## put, Serine/threonine-protein kinase receptor in Drosophila melanogaster [A0A0B4KG59]

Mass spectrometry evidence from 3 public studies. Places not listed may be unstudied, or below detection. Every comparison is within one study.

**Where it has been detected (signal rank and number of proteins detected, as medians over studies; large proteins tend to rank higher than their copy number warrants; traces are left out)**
  prepupa — no. 4800 of 6900 (1 study)

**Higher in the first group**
  Drosophila S2R+ cells; Fl(2)d knockdown vs lacZ control knockdown: quantified only in Fl(2)d knockdown (n=4)

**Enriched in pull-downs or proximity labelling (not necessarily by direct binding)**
  anti-GFP pull-downs from Drosophila S2 cells vs anti-GFP pull-downs from Drosophila S2 cells expressing GFP; detour:GFP pull-down vs GFP alone: 14× (n=3)